## 5570244 60S ribosomal protein L6, Aedes aegypti

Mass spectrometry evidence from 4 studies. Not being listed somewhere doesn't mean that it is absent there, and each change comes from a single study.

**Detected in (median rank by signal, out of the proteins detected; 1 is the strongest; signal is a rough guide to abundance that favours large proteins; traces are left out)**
* midgut	rank 94 of 2900 (1 study)
* Aag-2 cells (Aedes aegypti with Chikungunya virus)	rank 140 of 1300 (1 study)
* Aag-2 cells	rank 170 of 1400 (1 study)
* larva	rank 140 of 860 (1 study)
* embryo (Aedes aegypti with Wolbachia pipientis)	rank 280 of 1000 (1 study)
* adult female	rank 250 of 450 (1 study)
* testis (Aedes aegypti with Wolbachia pipientis)	rank 710 of 2400 (1 study)